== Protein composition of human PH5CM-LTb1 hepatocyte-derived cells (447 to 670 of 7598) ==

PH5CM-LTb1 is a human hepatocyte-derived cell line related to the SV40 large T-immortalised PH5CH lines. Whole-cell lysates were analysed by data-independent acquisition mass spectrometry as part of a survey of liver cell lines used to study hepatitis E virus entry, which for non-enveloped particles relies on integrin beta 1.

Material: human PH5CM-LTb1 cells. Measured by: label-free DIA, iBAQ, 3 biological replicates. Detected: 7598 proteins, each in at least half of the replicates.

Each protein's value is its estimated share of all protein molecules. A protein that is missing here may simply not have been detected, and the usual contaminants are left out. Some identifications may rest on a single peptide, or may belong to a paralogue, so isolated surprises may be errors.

Symbol,Name,Amount (%)
PARP1,Poly [ADP-ribose] polymerase 1,0.026
PSMC2,26S proteasome regulatory subunit 7,0.026
AK2,"Adenylate kinase 2, mitochondrial",0.026
KHSRP,Far upstream element-binding protein 2,0.026
GLRX3,Glutaredoxin-3,0.026
MAGI3,"Membrane-associated guanylate kinase, WW and PDZ domain-containing protein 3",0.026
CREB1,Cyclic AMP-responsive element-binding protein 1,0.026
DHX15,ATP-dependent RNA helicase DHX15,0.026
NASP,Nuclear autoantigenic sperm protein,0.026
GANAB,Neutral alpha-glucosidase AB,0.026
PSMC1,26S proteasome regulatory subunit 4,0.026
FKBP3,Peptidyl-prolyl cis-trans isomerase FKBP3,0.025
ACOT7,Cytosolic acyl coenzyme A thioester hydrolase,0.025
DPYSL2,Dihydropyrimidinase-related protein 2,0.025
GLOD4,Glyoxalase domain-containing protein 4,0.025
CLTA,Clathrin light chain A,0.025
RARS1,"Arginine--tRNA ligase, cytoplasmic",0.024
THBS1,Thrombospondin-1,0.024
KHDRBS1,"KH domain-containing, RNA-binding, signal transduction-associated protein 1",0.024
BASP1,Brain acid soluble protein 1,0.024
FSCN1,Fascin,0.024
TPD52L2,Tumor protein D54,0.024
PSMB3,Proteasome subunit beta type-3,0.024
SNRPA1,U2 small nuclear ribonucleoprotein A',0.024
HPRT1,Hypoxanthine-guanine phosphoribosyltransferase,0.024
CDV3,Protein CDV3 homolog,0.024
ACTR2,Actin-related protein 2,0.024
ETFB,Electron transfer flavoprotein subunit beta,0.023
AGR2,Anterior gradient protein 2 homolog,0.023
ATP5F1D,"ATP synthase F(1) complex subunit delta, mitochondrial",0.023
CAPNS1,Calpain small subunit 1,0.023
VAPB,Vesicle-associated membrane protein-associated protein B/C,0.023
PRPF19,Pre-mRNA-processing factor 19,0.023
LRPPRC,"Leucine-rich PPR motif-containing protein, mitochondrial",0.023
DEK,Protein DEK,0.023
DCTN2,Dynactin subunit 2,0.023
FLNB,Filamin-B,0.023
VCL,Vinculin,0.023
CALD1,Caldesmon,0.023
CDK1,Cyclin-dependent kinase 1,0.023
EIF3F,Eukaryotic translation initiation factor 3 subunit F,0.023
OLA1,Obg-like ATPase 1,0.023
SEC22B,Vesicle-trafficking protein SEC22b,0.023
RCC1,Regulator of chromosome condensation,0.023
TRAP1,"Heat shock protein 75 kDa, mitochondrial",0.022
PSPH,Phosphoserine phosphatase,0.022
BSG,Basigin,0.022
TRA2B,Transformer-2 protein homolog beta,0.022
UGDH,UDP-glucose 6-dehydrogenase,0.022
MCM7,DNA replication licensing factor MCM7,0.022
EHD1,EH domain-containing protein 1,0.022
PSMB2,Proteasome subunit beta type-2,0.022
GOT1,"Aspartate aminotransferase, cytoplasmic",0.022
TXNDC5,Thioredoxin domain-containing protein 5,0.022
NDUFAF2,NADH dehydrogenase [ubiquinone] 1 alpha subcomplex assembly factor 2,0.022
TXNDC12,Thioredoxin domain-containing protein 12,0.022
SRSF11,Serine/arginine-rich splicing factor 11,0.022
U2AF2,Splicing factor U2AF 65 kDa subunit,0.022
EIF4G1,Eukaryotic translation initiation factor 4 gamma 1,0.021
MCM3,DNA replication licensing factor MCM3,0.021
AKR1A1,Aldo-keto reductase family 1 member A1,0.021
CSTB,Cystatin-B,0.021
CAVIN1,Caveolae-associated protein 1,0.021
SF3B2,Splicing factor 3B subunit 2,0.021
CORO1C,Coronin-1C,0.021
DBN1,Drebrin,0.021
PSME2,Proteasome activator complex subunit 2,0.021
UBE2M,NEDD8-conjugating enzyme Ubc12,0.021
SSR1,Translocon-associated protein subunit alpha,0.021
ELOB,Elongin-B,0.02
PSMC6,26S proteasome regulatory subunit 10B,0.02
SNX3,Sorting nexin-3,0.02
RANGAP1,Ran GTPase-activating protein 1,0.02
PFKP,"ATP-dependent 6-phosphofructokinase, platelet type",0.02
ADRM1,Proteasomal ubiquitin receptor ADRM1,0.02
RALY,RNA-binding protein Raly,0.02
CBR1,Carbonyl reductase [NADPH] 1,0.02
PSMA2,Proteasome subunit alpha type-2,0.02
RTCB,RNA-splicing ligase RtcB homolog,0.02
DBI,Acyl-CoA-binding protein,0.02
EIF3E,Eukaryotic translation initiation factor 3 subunit E,0.02
SLIRP,"SRA stem-loop-interacting RNA-binding protein, mitochondrial",0.02
SF1,Splicing factor 1,0.02
CAV1,Caveolin-1,0.02
SSRP1,FACT complex subunit SSRP1,0.02
SF3B6,Splicing factor 3B subunit 6,0.02
ATP5MF,"ATP synthase F(0) complex subunit f, mitochondrial",0.019
SRM,Spermidine synthase,0.019
EIF3H,Eukaryotic translation initiation factor 3 subunit H,0.019
COX7A2,"Cytochrome c oxidase subunit 7A2, mitochondrial",0.019
ACP1,Low molecular weight phosphotyrosine protein phosphatase,0.019
SPTBN1,"Spectrin beta chain, non-erythrocytic 1",0.019
BOLA2,BolA-like protein 2,0.019
HADHB,"Trifunctional enzyme subunit beta, mitochondrial",0.019
PTMS,Parathymosin,0.019
ARCN1,Coatomer subunit delta,0.019
RNPS1,RNA-binding protein with serine-rich domain 1,0.019
PPP2CB,Serine/threonine-protein phosphatase 2A catalytic subunit beta isoform,0.019
SNRPB,Small nuclear ribonucleoprotein-associated proteins B and B',0.019
G3BP2,Ras GTPase-activating protein-binding protein 2,0.019
PIN1,Peptidyl-prolyl cis-trans isomerase NIMA-interacting 1,0.019
PSMA3,Proteasome subunit alpha type-3,0.019
LSM6,U6 snRNA-associated Sm-like protein LSm6,0.019
U2SURP,U2 snRNP-associated SURP motif-containing protein,0.019
FH,"Fumarate hydratase, mitochondrial",0.019
PYGB,"Glycogen phosphorylase, brain form",0.019
MCM5,DNA replication licensing factor MCM5,0.019
DDOST,Dolichyl-diphosphooligosaccharide--protein glycosyltransferase 48 kDa subunit,0.019
ATP5F1C,"ATP synthase F(1) complex subunit gamma, mitochondrial",0.019
STOML2,"Stomatin-like protein 2, mitochondrial",0.019
PSMD2,26S proteasome non-ATPase regulatory subunit 2,0.019
MAP4,Microtubule-associated protein 4,0.019
NUDT21,Cleavage and polyadenylation specificity factor subunit 5,0.019
PSMB4,Proteasome subunit beta type-4,0.019
NNMT,Nicotinamide N-methyltransferase,0.019
COPZ1,Coatomer subunit zeta-1,0.019
RSU1,Ras suppressor protein 1,0.018
NSFL1C,NSFL1 cofactor p47,0.018
PLIN3,Perilipin-3,0.018
UBE2V2,Ubiquitin-conjugating enzyme E2 variant 2,0.018
PRKDC,DNA-dependent protein kinase catalytic subunit,0.018
KARS1,Lysine--tRNA ligase,0.018
JPT2,Jupiter microtubule associated homolog 2,0.018
SUMO1,Small ubiquitin-related modifier 1,0.018
ATP5ME,"ATP synthase F(0) complex subunit e, mitochondrial",0.018
RNH1,Ribonuclease inhibitor,0.018
SPTAN1,"Spectrin alpha chain, non-erythrocytic 1",0.018
SOD2,"Superoxide dismutase [Mn], mitochondrial",0.018
ANXA11,Annexin A11,0.018
SEPTIN11,Septin-11,0.018
SRP14,Signal recognition particle 14 kDa protein,0.018
MT-CO2,Cytochrome c oxidase subunit 2,0.018
TOMM22,Mitochondrial import receptor subunit TOM22 homolog,0.018
PSMB5,Proteasome subunit beta type-5,0.018
SSB,Lupus La protein,0.018
PSMC5,26S proteasome regulatory subunit 8,0.018
ABCB6,ATP-binding cassette sub-family B member 6,0.018
ETF1,Eukaryotic peptide chain release factor subunit 1,0.018
GNG12,Guanine nucleotide-binding protein G(I)/G(S)/G(O) subunit gamma-12,0.018
CARHSP1,Calcium-regulated heat-stable protein 1,0.018
EFHD2,EF-hand domain-containing protein D2,0.018
STRAP,Serine-threonine kinase receptor-associated protein,0.018
HAUS4,HAUS augmin-like complex subunit 4,0.018
CMPK1,UMP-CMP kinase,0.017
UBE2L3,Ubiquitin-conjugating enzyme E2 L3,0.017
GEMIN2,Gem-associated protein 2,0.017
DNAJC9,DnaJ homolog subfamily C member 9,0.017
TMX1,Thioredoxin-related transmembrane protein 1,0.017
EIF3I,Eukaryotic translation initiation factor 3 subunit I,0.017
EIF3J,Eukaryotic translation initiation factor 3 subunit J,0.017
ARF4,ADP-ribosylation factor 4,0.017
ABCE1,ATP-binding cassette sub-family E member 1,0.017
IQGAP1,Ras GTPase-activating-like protein IQGAP1,0.017
SERPINH1,Serpin H1,0.017
G6PD,Glucose-6-phosphate 1-dehydrogenase,0.017
SDCBP,Syntenin-1,0.017
OAT,"Ornithine aminotransferase, mitochondrial",0.017
ATP1B3,Sodium/potassium-transporting ATPase subunit beta-3,0.017
LSM7,U6 snRNA-associated Sm-like protein LSm7,0.017
MYH10,Myosin-10,0.017
SLC7A5,Large neutral amino acids transporter small subunit 1,0.017
AIMP1,Aminoacyl tRNA synthase complex-interacting multifunctional protein 1,0.017
SFXN1,Sideroflexin-1,0.017
PLEC,Plectin,0.017
PSMB7,Proteasome subunit beta type-7,0.017
CLNS1A,Methylosome subunit pICln,0.017
SNRPA,U1 small nuclear ribonucleoprotein A,0.017
PRMT1,Protein arginine N-methyltransferase 1,0.017
SEPTIN9,Septin-9,0.017
LAMP1,Lysosome-associated membrane glycoprotein 1,0.017
VTA1,Vacuolar protein sorting-associated protein VTA1 homolog,0.017
PRDX4,Peroxiredoxin-4,0.016
EIF4A2,Eukaryotic initiation factor 4A-II,0.016
CPSF6,Cleavage and polyadenylation specificity factor subunit 6,0.016
RSL1D1,Ribosomal L1 domain-containing protein 1,0.016
ADISSP,Adipose-secreted signaling protein,0.016
GARS1,Glycine--tRNA ligase,0.016
CSRP1,Cysteine and glycine-rich protein 1,0.016
SRSF9,Serine/arginine-rich splicing factor 9,0.016
TMA7,Translation machinery-associated protein 7,0.016
MAGOHB,Protein mago nashi homolog 2,0.016
EIF3C,Eukaryotic translation initiation factor 3 subunit C,0.016
GLUD1,"Glutamate dehydrogenase 1, mitochondrial",0.016
MTHFSD,Methenyltetrahydrofolate synthase domain-containing protein,0.016
MRPS34,Small ribosomal subunit protein mS34,0.016
TES,Testin,0.016
CHLSN,Protein cholesin,0.016
CDC42,Cell division control protein 42 homolog,0.016
SSR4,Translocon-associated protein subunit delta,0.016
APMAP,Adipocyte plasma membrane-associated protein,0.016
PSMD13,26S proteasome non-ATPase regulatory subunit 13,0.016
GART,Trifunctional purine biosynthetic protein adenosine-3,0.016
PPP1CA,Serine/threonine-protein phosphatase PP1-alpha catalytic subunit,0.016
PAWR,PRKC apoptosis WT1 regulator protein,0.016
SF3B3,Splicing factor 3B subunit 3,0.016
IGF2BP3,Insulin-like growth factor 2 mRNA-binding protein 3,0.016
HNRNPR,Heterogeneous nuclear ribonucleoprotein R,0.016
SUGT1,Protein SGT1 homolog,0.016
RBM39,RNA-binding protein 39,0.016
MCM4,DNA replication licensing factor MCM4,0.016
PABPN1,Polyadenylate-binding protein 2,0.016
BCAP31,B-cell receptor-associated protein 31,0.016
GET3,ATPase GET3,0.016
AIP,AH receptor-interacting protein,0.016
DTYMK,Thymidylate kinase,0.015
IMMT,MICOS complex subunit MIC60,0.015
KIF5B,Kinesin-1 heavy chain,0.015
SNU13,NHP2-like protein 1,0.015
CLTB,Clathrin light chain B,0.015
HADHA,"Trifunctional enzyme subunit alpha, mitochondrial",0.015
EIF4E,Eukaryotic translation initiation factor 4E,0.015
TMEM109,Voltage-gated monoatomic cation channel TMEM109,0.015
NUDT5,ADP-sugar pyrophosphatase,0.015
UQCRC1,"Cytochrome b-c1 complex subunit 1, mitochondrial",0.015
SNX12,Sorting nexin-12,0.015
AARS1,"Alanine--tRNA ligase, cytoplasmic",0.015
COPS8,COP9 signalosome complex subunit 8,0.015
PSMC4,26S proteasome regulatory subunit 6B,0.015
EIF5,Eukaryotic translation initiation factor 5,0.015
LSM8,U6 snRNA-associated Sm-like protein LSm8,0.015
VARS1,Valine--tRNA ligase,0.015
PSMD14,26S proteasome non-ATPase regulatory subunit 14,0.015
TRMT112,Multifunctional methyltransferase subunit TRM112-like protein,0.015
PDCD6IP,Programmed cell death 6-interacting protein,0.015